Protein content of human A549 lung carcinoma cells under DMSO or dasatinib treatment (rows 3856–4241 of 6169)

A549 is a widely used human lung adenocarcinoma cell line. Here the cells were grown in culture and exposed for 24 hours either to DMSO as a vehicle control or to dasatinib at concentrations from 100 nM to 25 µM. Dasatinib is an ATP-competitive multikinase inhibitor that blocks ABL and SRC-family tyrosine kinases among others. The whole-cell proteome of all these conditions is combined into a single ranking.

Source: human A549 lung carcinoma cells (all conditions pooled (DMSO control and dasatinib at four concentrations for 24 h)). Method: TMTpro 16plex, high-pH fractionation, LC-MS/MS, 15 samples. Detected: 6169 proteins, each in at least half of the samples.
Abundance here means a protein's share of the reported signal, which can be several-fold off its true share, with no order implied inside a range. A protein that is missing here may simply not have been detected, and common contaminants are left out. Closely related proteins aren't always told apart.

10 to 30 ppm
gene,protein id,protein
ABI2,Q9NYB9,Abl interactor 2
ABRACL,Q9P1F3,Costars family protein ABRACL
ACBD6,Q9BR61,Acyl-CoA-binding domain-containing protein 6
ACSF3,Q4G176,"Malonate--CoA ligase ACSF3, mitochondrial"
ACSS2,Q9NR19,"Acetyl-coenzyme A synthetase, cytoplasmic"
ACTR10,Q9NZ32,Actin-related protein 10
ACY1,Q03154,Aminoacylase-1
ACYP2,P14621,Acylphosphatase-2
ADGRE5,P48960,Adhesion G protein-coupled receptor E5
ADPRS,Q9NX46,ADP-ribosylhydrolase ARH3
AIDA,Q96BJ3,"Axin interactor, dorsalization-associated protein"
AJUBA,Q96IF1,LIM domain-containing protein ajuba
AKAP1,Q92667,"A-kinase anchor protein 1, mitochondrial"
ALG9,Q9H6U8,"Alpha-1,2-mannosyltransferase ALG9"
ANXA13,P27216,Annexin A13
AP3S1,Q92572,AP-3 complex subunit sigma-1
APPL1,Q9UKG1,DCC-interacting protein 13-alpha
ARAF,P10398,Serine/threonine-protein kinase A-Raf
AREG,P15514,Amphiregulin
ARFIP2,P53365,Arfaptin-2
ARHGAP26,Q9UNA1,Rho GTPase-activating protein 26
ARHGEF12,Q9NZN5,Rho guanine nucleotide exchange factor 12
ARMC1,Q9NVT9,Armadillo repeat-containing protein 1
ARMC10,Q8N2F6,Armadillo repeat-containing protein 10
ARMH3,Q5T2E6,Armadillo-like helical domain-containing protein 3
ARRDC3,Q96B67,Arrestin domain-containing protein 3
ASAP1,Q9ULH1,"Arf-GAP with SH3 domain, ANK repeat and PH domain-containing protein 1"
ASDURF,L0R819,ASNSD1 upstream open reading frame protein
ATG5,Q9H1Y0,Autophagy protein 5
ATG7,O95352,Ubiquitin-like modifier-activating enzyme ATG7
ATM,Q13315,Serine-protein kinase ATM
ATPAF1,Q5TC12,ATP synthase mitochondrial F1 complex assembly factor 1
ATXN3,P54252,Ataxin-3
B3GALT6,Q96L58,"Beta-1,3-galactosyltransferase 6"
BAZ2A,Q9UIF9,Bromodomain adjacent to zinc finger domain protein 2A
BBX,Q8WY36,HMG box transcription factor BBX
BCAT1,P54687,"Branched-chain-amino-acid aminotransferase, cytosolic"
BCL2L13,Q9BXK5,Bcl-2-like protein 13
BET1,O15155,BET1 homolog
BIN3,Q9NQY0,Bridging integrator 3
BLOC1S1,P78537,Biogenesis of lysosome-related organelles complex 1 subunit 1
BORCS6,Q96GS4,BLOC-1-related complex subunit 6
BRD7,Q9NPI1,Bromodomain-containing protein 7
BRI3BP,Q8WY22,BRI3-binding protein
C11orf54,Q9H0W9,Ester hydrolase C11orf54
C1orf122,Q6ZSJ8,Uncharacterized protein C1orf122
CADM4,Q8NFZ8,Cell adhesion molecule 4
CAMSAP1,Q5T5Y3,Calmodulin-regulated spectrin-associated protein 1
CAPN7,Q9Y6W3,Calpain-7
CASKIN2,Q8WXE0,Caskin-2
CBS,P35520,Cystathionine beta-synthase
CBX4,O00257,E3 SUMO-protein ligase CBX4
CCNB1,P14635,G2/mitotic-specific cyclin-B1
CDCA2,Q69YH5,Cell division cycle-associated protein 2
CDCA8,Q53HL2,Borealin
CDK13,Q14004,Cyclin-dependent kinase 13
CDK5RAP2,Q96SN8,CDK5 regulatory subunit-associated protein 2
CDKN1A,P38936,Cyclin-dependent kinase inhibitor 1
CHAF1A,Q13111,Chromatin assembly factor 1 subunit A
CHAF1B,Q13112,Chromatin assembly factor 1 subunit B
CHD9,Q3L8U1,Chromodomain-helicase-DNA-binding protein 9
CHLSN,Q9BRJ6,Protein cholesin
CNOT2,Q9NZN8,CCR4-NOT transcription complex subunit 2
COA6,Q5JTJ3,Cytochrome c oxidase assembly factor 6 homolog
COG3,Q96JB2,Conserved oligomeric Golgi complex subunit 3
COG5,Q9UP83,Conserved oligomeric Golgi complex subunit 5
COX19,Q49B96,Cytochrome c oxidase assembly protein COX19
CPSF4,O95639,Cleavage and polyadenylation specificity factor subunit 4
CRYBG3,Q68DQ2,Very large A-kinase anchor protein
CSNK1D,P48730,Casein kinase I isoform delta
CSRP2,Q16527,Cysteine and glycine-rich protein 2
CSTF2T,Q9H0L4,Cleavage stimulation factor subunit 2 tau variant
CTU1,Q7Z7A3,Cytoplasmic tRNA 2-thiolation protein 1
CXXC1,Q9P0U4,CXXC-type zinc finger protein 1
CYB5A,P00167,Cytochrome b5
CYHR1,Q6ZMK1,Cysteine and histidine-rich protein 1
CYP2S1,Q96SQ9,Cytochrome P450 2S1
DAAM1,Q9Y4D1,Disheveled-associated activator of morphogenesis 1
DBT,P11182,"Lipoamide acyltransferase component of branched-chain alpha-keto acid dehydrogenase complex, mitochondrial"
DDHD2,O94830,Triacylglycerol hydrolase DDHD2
DEGS1,O15121,Sphingolipid delta(4)-desaturase DES1
DENND4A,Q7Z401,C-myc promoter-binding protein
DERPC,P0CG12,Decreased expression in renal and prostate cancer protein
DGUOK,Q16854,"Deoxyguanosine kinase, mitochondrial"
DHTKD1,Q96HY7,2-oxoadipate dehydrogenase complex component E1
DICER1,Q9UPY3,Endoribonuclease Dicer
DIP2B,Q9P265,Disco-interacting protein 2 homolog B
DIPK2A,Q8NDZ4,Divergent protein kinase domain 2A
DKK1,O94907,Dickkopf-related protein 1
DLGAP4,Q9Y2H0,Disks large-associated protein 4
DNAH5,Q8TE73,Dynein axonemal heavy chain 5
DNAJC17,Q9NVM6,DnaJ homolog subfamily C member 17
DNAJC21,Q5F1R6,DnaJ homolog subfamily C member 21
DPH2,Q9BQC3,2-(3-amino-3-carboxypropyl)histidine synthase subunit 2
DPP7,Q9UHL4,Dipeptidyl peptidase 2
DPY19L1,Q2PZI1,Protein C-mannosyl-transferase DPY19L1
DYNLT1,P63172,Dynein light chain Tctex-type 1
EEF1AKMT4/EEF1AKMT4-ECE2,P0DPD7,EEF1A lysine methyltransferase 4
EHD3,Q9NZN3,EH domain-containing protein 3
EHMT1,Q9H9B1,Histone-lysine N-methyltransferase EHMT1
ENDOD1,O94919,Endonuclease domain-containing 1 protein
EPB41,P11171,Protein 4.1
EPHB4,P54760,Ephrin type-B receptor 4
EPS8,Q12929,Epidermal growth factor receptor kinase substrate 8
ERCC3,P19447,General transcription and DNA repair factor IIH helicase/translocase subunit XPB
ERI1,Q8IV48,3'-5' exoribonuclease 1
ESS2,Q96DF8,Splicing factor ESS-2 homolog
ETNK1,Q9HBU6,Ethanolamine kinase 1
EXOC6B,Q9Y2D4,Exocyst complex component 6B
EXT2,Q93063,Exostosin-2
FADS1,O60427,Acyl-CoA (8-3)-desaturase
FBN1,P35555,Fibrillin-1
FIBP,O43427,Acidic fibroblast growth factor intracellular-binding protein
FOXRED1,Q96CU9,FAD-dependent oxidoreductase domain-containing protein 1
GABPA,Q06546,GA-binding protein alpha chain
GALNS,P34059,N-acetylgalactosamine-6-sulfatase
GALNT14,Q96FL9,Polypeptide N-acetylgalactosaminyltransferase 14
GCA,P28676,Grancalcin
GCFC2,P16383,Intron Large complex component GCFC2
GGA2,Q9UJY4,ADP-ribosylation factor-binding protein GGA2
GGCX,P38435,Vitamin K-dependent gamma-carboxylase
GIGYF1,O75420,GRB10-interacting GYF protein 1
GIPC1,O14908,PDZ domain-containing protein GIPC1
GLE1,Q53GS7,mRNA export factor GLE1
GLIPR2,Q9H4G4,Golgi-associated plant pathogenesis-related protein 1
GLMN,Q92990,Glomulin
GOSR2,O14653,Golgi SNAP receptor complex member 2
GPAA1,O43292,GPI-anchor transamidase component GPAA1
GPAT3,Q53EU6,Glycerol-3-phosphate acyltransferase 3
GTF2B,Q00403,Transcription initiation factor IIB
GXYLT1,Q4G148,Glucoside xylosyltransferase 1
H2AX,P16104,Histone H2AX
HABP4,Q5JVS0,Intracellular hyaluronan-binding protein 4
HDGFL2,Q7Z4V5,Hepatoma-derived growth factor-related protein 2
HEATR6,Q6AI08,HEAT repeat-containing protein 6
HPS6,Q86YV9,BLOC-2 complex member HPS6
HSDL1,Q3SXM5,Inactive hydroxysteroid dehydrogenase-like protein 1
HTRA2,O43464,"Serine protease HTRA2, mitochondrial"
HTT,P42858,Huntingtin
IFI35,P80217,Interferon-induced 35 kDa protein
IFT140,Q96RY7,Intraflagellar transport protein 140 homolog
IFT25,Q9Y547,Intraflagellar transport protein 25 homolog
INTS5,Q6P9B9,Integrator complex subunit 5
INTS7,Q9NVH2,Integrator complex subunit 7
IQSEC1,Q6DN90,IQ motif and SEC7 domain-containing protein 1
ISY1,Q9ULR0,Pre-mRNA-splicing factor ISY1 homolog
ITGB4,P16144,Integrin beta-4
IVNS1ABP,Q9Y6Y0,Influenza virus NS1A-binding protein
JAGN1,Q8N5M9,Protein jagunal homolog 1
JMJD6,Q6NYC1,Bifunctional arginine demethylase and lysyl-hydroxylase JMJD6
JUNB,P17275,Transcription factor JunB
KDM2A,Q9Y2K7,Lysine-specific demethylase 2A
KHNYN,O15037,Protein KHNYN
KIAA2013,Q8IYS2,Uncharacterized protein KIAA2013
KIF1B,O60333,Kinesin-like protein KIF1B
KLC4,Q9NSK0,Kinesin light chain 4
KMT2B,Q9UMN6,Histone-lysine N-methyltransferase 2B
KNSTRN,Q9Y448,Small kinetochore-associated protein
KTI12,Q96EK9,Protein KTI12 homolog
LAGE3,Q14657,EKC/KEOPS complex subunit LAGE3
LDAH,Q9H6V9,Lipid droplet-associated hydrolase
LRRC8A,Q8IWT6,Volume-regulated anion channel subunit LRRC8A
LSM6,P62312,U6 snRNA-associated Sm-like protein LSm6
LTN1,O94822,E3 ubiquitin-protein ligase listerin
LYRM7,Q5U5X0,Complex III assembly factor LYRM7
LYSMD2,Q8IV50,LysM and putative peptidoglycan-binding domain-containing protein 2
LZTFL1,Q9NQ48,Leucine zipper transcription factor-like protein 1
MAN1B1,Q9UKM7,"Endoplasmic reticulum mannosyl-oligosaccharide 1,2-alpha-mannosidase"
MAN2A1,Q16706,Alpha-mannosidase 2
MAP3K7,O43318,Mitogen-activated protein kinase kinase kinase 7
MAPRE3,Q9UPY8,Microtubule-associated protein RP/EB family member 3
MARK2,Q7KZI7,Serine/threonine-protein kinase MARK2
MCRIP1,C9JLW8,Mapk-regulated corepressor-interacting protein 1
MDC1,Q14676,Mediator of DNA damage checkpoint protein 1
MED17,Q9NVC6,Mediator of RNA polymerase II transcription subunit 17
MED4,Q9NPJ6,Mediator of RNA polymerase II transcription subunit 4
MED6,O75586,Mediator of RNA polymerase II transcription subunit 6
MELTF,P08582,Melanotransferrin
MFGE8,Q08431,Lactadherin
MFN1,Q8IWA4,Mitofusin-1
MFSD5,Q6N075,Molybdate-anion transporter
MINK1,Q8N4C8,Misshapen-like kinase 1
MLYCD,O95822,"Malonyl-CoA decarboxylase, mitochondrial"
MMS22L,Q6ZRQ5,Protein MMS22-like
MMTAG2,Q9BU76,Multiple myeloma tumor-associated protein 2
MORF4L1,Q9UBU8,Mortality factor 4-like protein 1
MORF4L2,Q15014,Mortality factor 4-like protein 2
MPDU1,O75352,Mannose-P-dolichol utilization defect 1 protein
MRPL34,Q9BQ48,Large ribosomal subunit protein bL34m
MRPS11,P82912,Small ribosomal subunit protein uS11m
MRTFB,Q9ULH7,Myocardin-related transcription factor B
MTG1,Q9BT17,Mitochondrial ribosome-associated GTPase 1
MTM1,Q13496,Myotubularin
MTMR2,Q13614,"Phosphatidylinositol-3,5-bisphosphate 3-phosphatase MTMR2"
MYCBP2,O75592,E3 ubiquitin-protein ligase MYCBP2
NACA,Q13765,Nascent polypeptide-associated complex subunit alpha
NACC1,Q96RE7,Nucleus accumbens-associated protein 1
NAF1,Q96HR8,H/ACA ribonucleoprotein complex non-core subunit NAF1
NCDN,Q9UBB6,Neurochondrin
NCK1,P16333,SH2/SH3 adapter protein NCK1
NCOA3,Q9Y6Q9,Nuclear receptor coactivator 3
NCOA6,Q14686,Nuclear receptor coactivator 6
NCOA7,Q8NI08,Nuclear receptor coactivator 7
NDC1,Q9BTX1,Nucleoporin NDC1
NDUFAF3,Q9BU61,NADH dehydrogenase [ubiquinone] 1 alpha subcomplex assembly factor 3
NDUFAF7,Q7L592,"Protein arginine methyltransferase NDUFAF7, mitochondrial"
NDUFB1,O75438,NADH dehydrogenase [ubiquinone] 1 beta subcomplex subunit 1
NDUFB7,P17568,NADH dehydrogenase [ubiquinone] 1 beta subcomplex subunit 7
NEDD4L,Q96PU5,E3 ubiquitin-protein ligase NEDD4-like
NEIL2,Q969S2,Endonuclease 8-like 2
NEMP1,O14524,Nuclear envelope integral membrane protein 1
NENF,Q9UMX5,Neudesin
NF1,P21359,Neurofibromin
NFIC/NFIB/NFIX,P08651,Nuclear factor 1 C-type
NHEJ1,Q9H9Q4,Non-homologous end-joining factor 1
NMI,Q13287,N-myc-interactor
NPC1,O15118,NPC intracellular cholesterol transporter 1
NRBP1,Q9UHY1,Nuclear receptor-binding protein
NSRP1,Q9H0G5,Nuclear speckle splicing regulatory protein 1
NSUN4,Q96CB9,5-cytosine rRNA methyltransferase NSUN4
NT5DC2,Q9H857,5'-nucleotidase domain-containing protein 2
NTHL1,P78549,Endonuclease III-like protein 1
NUCB2,P80303,Nucleobindin-2
NXT1,Q9UKK6,NTF2-related export protein 1
OPLAH,O14841,5-oxoprolinase
ORC5,O43913,Origin recognition complex subunit 5
OSGEPL1,Q9H4B0,"tRNA N6-adenosine threonylcarbamoyltransferase, mitochondrial"
P3H2,Q8IVL5,Prolyl 3-hydroxylase 2
P3H4,Q92791,Endoplasmic reticulum protein SC65
PARG,Q86W56,Poly(ADP-ribose) glycohydrolase
PARL,Q9H300,"Presenilin-associated rhomboid-like protein, mitochondrial"
PCDH9,Q9HC56,Protocadherin-9
PCID2,Q5JVF3,PCI domain-containing protein 2
PCIF1,Q9H4Z3,mRNA (2'-O-methyladenosine-N(6)-)-methyltransferase
PDRG1,Q9NUG6,p53 and DNA damage-regulated protein 1
PEX11B,O96011,Peroxisomal membrane protein 11B
PHLDA1,Q8WV24,Pleckstrin homology-like domain family A member 1
PIK3R1,P27986,Phosphatidylinositol 3-kinase regulatory subunit alpha
PKD2,Q13563,Polycystin-2
PLEKHA5,Q9HAU0,Pleckstrin homology domain-containing family A member 5
PLEKHA6,Q9Y2H5,Pleckstrin homology domain-containing family A member 6
PNISR,Q8TF01,Arginine/serine-rich protein PNISR
POLA1,P09884,DNA polymerase alpha catalytic subunit
POLR2G,P62487,DNA-directed RNA polymerase II subunit RPB7
POLR3E,Q9NVU0,DNA-directed RNA polymerase III subunit RPC5
PPIL2,Q13356,RING-type E3 ubiquitin-protein ligase PPIL2
PPP1R21,Q6ZMI0,Protein phosphatase 1 regulatory subunit 21
PPP1R9A,Q9ULJ8,Neurabin-1
PRKD2,Q9BZL6,Serine/threonine-protein kinase D2
PRNP,P04156,Major prion protein
PRPF38B,Q5VTL8,Pre-mRNA-splicing factor 38B
PRRC2B,Q5JSZ5,Protein PRRC2B
PRTFDC1,Q9NRG1,Phosphoribosyltransferase domain-containing protein 1
PSMB8,P28062,Proteasome subunit beta type-8
PTCD1,O75127,"Pentatricopeptide repeat-containing protein 1, mitochondrial"
PTPN9,P43378,Tyrosine-protein phosphatase non-receptor type 9
PTPRK,Q15262,Receptor-type tyrosine-protein phosphatase kappa
QRSL1,Q9H0R6,"Glutamyl-tRNA(Gln) amidotransferase subunit A, mitochondrial"
QTRT1,Q9BXR0,Queuine tRNA-ribosyltransferase catalytic subunit 1
RAB11FIP5,Q9BXF6,Rab11 family-interacting protein 5
RAB23,Q9ULC3,Ras-related protein Rab-23
RABGEF1,Q9UJ41,Rab5 GDP/GTP exchange factor
RAF1,P04049,RAF proto-oncogene serine/threonine-protein kinase
RALB,P11234,Ras-related protein Ral-B
RANBP3,Q9H6Z4,Ran-binding protein 3
RBBP5,Q15291,Retinoblastoma-binding protein 5
RBM33,Q96EV2,RNA-binding protein 33
RBMS1,P29558,"RNA-binding motif, single-stranded-interacting protein 1"
RCCD1,A6NED2,RCC1 domain-containing protein 1
RFFL,Q8WZ73,E3 ubiquitin-protein ligase rififylin
RGS10,O43665,Regulator of G-protein signaling 10
RHOB,P62745,Rho-related GTP-binding protein RhoB
RHOT2,Q8IXI1,Mitochondrial Rho GTPase 2
RNASEH1,O60930,Ribonuclease H1
RNF5,Q99942,E3 ubiquitin-protein ligase RNF5
RNF7,Q9UBF6,RING-box protein 2
RPUSD3,Q6P087,Mitochondrial mRNA pseudouridine synthase RPUSD3
RWDD1,Q9H446,RWD domain-containing protein 1
SAP130,Q9H0E3,Histone deacetylase complex subunit SAP130
SAP30L,Q9HAJ7,Histone deacetylase complex subunit SAP30L
SCML2,Q9UQR0,Sex comb on midleg-like protein 2
SCPEP1,Q9HB40,Retinoid-inducible serine carboxypeptidase
SEC24A,O95486,Protein transport protein Sec24A
SEC61G,P60059,Protein transport protein Sec61 subunit gamma
SELENBP1,Q13228,Methanethiol oxidase
SELENOF,O60613,Selenoprotein F
SELENOS,Q9BQE4,Selenoprotein S
SEMA4B,Q9NPR2,Semaphorin-4B
SENP5,Q96HI0,Sentrin-specific protease 5
SETD2,Q9BYW2,Histone-lysine N-methyltransferase SETD2
SETDB1,Q15047,Histone-lysine N-methyltransferase SETDB1
SFSWAP,Q12872,"Splicing factor, suppressor of white-apricot homolog"
SFT2D2,O95562,Vesicle transport protein SFT2B
SHARPIN,Q9H0F6,Sharpin
SHB,Q15464,SH2 domain-containing adapter protein B
SHKBP1,Q8TBC3,SH3KBP1-binding protein 1
SIL1,Q9H173,Nucleotide exchange factor SIL1
SLAIN2,Q9P270,SLAIN motif-containing protein 2
SLC26A2,P50443,Sulfate transporter
SLC38A1,Q9H2H9,Sodium-coupled neutral amino acid symporter 1
SLC67A1,Q96BI1,Solute carrier family 67 member A1
SLX9,Q9NSI2,Ribosome biogenesis protein SLX9 homolog
SMAD2,Q15796,Mothers against decapentaplegic homolog 2
SMYD3,Q9H7B4,Histone-lysine N-methyltransferase SMYD3
SNAP47,Q5SQN1,Synaptosomal-associated protein 47
SNAPIN,O95295,SNARE-associated protein Snapin
SNIP1,Q8TAD8,Smad nuclear-interacting protein 1
SORBS3,O60504,Vinexin
SP1,P08047,Transcription factor Sp1
SPDL1,Q96EA4,Protein Spindly
SPRYD4,Q8WW59,SPRY domain-containing protein 4
SSH3,Q8TE77,Protein phosphatase Slingshot homolog 3
STARD3NL,O95772,STARD3 N-terminal-like protein
STAT5B/STAT5A,P51692,Signal transducer and activator of transcription 5B
STK26,Q9P289,Serine/threonine-protein kinase 26
STK3,Q13188,Serine/threonine-protein kinase 3
STK38,Q15208,Serine/threonine-protein kinase 38
SUN2,Q9UH99,SUN domain-containing protein 2
SURF2,Q15527,Surfeit locus protein 2
SYNE2,Q8WXH0,Nesprin-2
SYVN1,Q86TM6,E3 ubiquitin-protein ligase synoviolin
TAF7,Q15545,Transcription initiation factor TFIID subunit 7
TAMM41,Q96BW9,"Phosphatidate cytidylyltransferase, mitochondrial"
TANC2,Q9HCD6,Protein TANC2
TBC1D15,Q8TC07,TBC1 domain family member 15
TBC1D2B,Q9UPU7,TBC1 domain family member 2B
TBC1D4,O60343,TBC1 domain family member 4
TCP11L1,Q9NUJ3,T-complex protein 11-like protein 1
TDRD3,Q9H7E2,Tudor domain-containing protein 3
TDRD7,Q8NHU6,Tudor domain-containing protein 7
TFCP2,Q12800,Alpha-globin transcription factor CP2
TFE3,P19532,Transcription factor E3
TFIP11,Q9UBB9,Tuftelin-interacting protein 11
THNSL1,Q8IYQ7,Threonine synthase-like 1
THYN1,Q9P016,Thymocyte nuclear protein 1
TIMELESS,Q9UNS1,Protein timeless homolog
TMED3,Q9Y3Q3,Transmembrane emp24 domain-containing protein 3
TMEM205,Q6UW68,Transmembrane protein 205
TMEM59,Q9BXS4,Transmembrane protein 59
TMEM65,Q6PI78,Transmembrane protein 65
TMUB1,Q9BVT8,Transmembrane and ubiquitin-like domain-containing protein 1
TOE1,Q96GM8,Target of EGR1 protein 1
TOM1L2,Q6ZVM7,TOM1-like protein 2
TOP1MT,Q969P6,"DNA topoisomerase I, mitochondrial"
TP53RK,Q96S44,EKC/KEOPS complex subunit TP53RK
TRAF6,Q9Y4K3,TNF receptor-associated factor 6
TRIM26,Q12899,Tripartite motif-containing protein 26
TRIM56,Q9BRZ2,E3 ubiquitin-protein ligase TRIM56
TRIM9,Q9C026,E3 ubiquitin-protein ligase TRIM9
TTC21B,Q7Z4L5,Tetratricopeptide repeat protein 21B
TTF2,Q9UNY4,Transcription termination factor 2
TUT7,Q5VYS8,Terminal uridylyltransferase 7
TVP23B/TVP23C,Q9NYZ1,Golgi apparatus membrane protein TVP23 homolog B
TXNL4A,P83876,Thioredoxin-like protein 4A
UAP1L1,Q3KQV9,UDP-N-acetylhexosamine pyrophosphorylase-like protein 1
UNK,Q9C0B0,RING finger protein unkempt homolog
USF2,Q15853,Upstream stimulatory factor 2
USP13,Q92995,Ubiquitin carboxyl-terminal hydrolase 13
USP19,O94966,Ubiquitin carboxyl-terminal hydrolase 19
USP32,Q8NFA0,Ubiquitin carboxyl-terminal hydrolase 32
UTP25,Q68CQ4,U3 small nucleolar RNA-associated protein 25 homolog
VARS2,Q5ST30,"Valine--tRNA ligase, mitochondrial"
VEZF1,Q14119,Vascular endothelial zinc finger 1
VEZT,Q9HBM0,Vezatin
VLDLR,P98155,Very low-density lipoprotein receptor
VPS18,Q9P253,Vacuolar protein sorting-associated protein 18 homolog
VPS50,Q96JG6,Syndetin
WDCP,Q9H6R7,WD repeat and coiled-coil-containing protein
WDR44,Q5JSH3,WD repeat-containing protein 44
WDR81,Q562E7,WD repeat-containing protein 81
YIPF5,Q969M3,Protein YIPF5
YIPF6,Q96EC8,Protein YIPF6
YJU2,Q9BW85,Splicing factor YJU2
YRDC,Q86U90,Threonylcarbamoyl-AMP synthase
ZFAND6,Q6FIF0,AN1-type zinc finger protein 6
ZFYVE16,Q7Z3T8,Zinc finger FYVE domain-containing protein 16
ZFYVE19,Q96K21,Abscission/NoCut checkpoint regulator
ZMAT2,Q96NC0,Zinc finger matrin-type protein 2
ZMYND11,Q15326,Zinc finger MYND domain-containing protein 11
ZNF146,Q15072,Zinc finger protein OZF
ZNG1B/ZNG1A/ZNG1E/…,Q8IUF1,Zinc-regulated GTPase metalloprotein activator 1B
ZNHIT2,Q9UHR6,Zinc finger HIT domain-containing protein 2
ZNRD2,O60232,Protein ZNRD2
ZSWIM8,A7E2V4,Zinc finger SWIM domain-containing protein 8
ZWILCH,Q9H900,Protein zwilch homolog
ZYG11B,Q9C0D3,Protein zyg-11 homolog B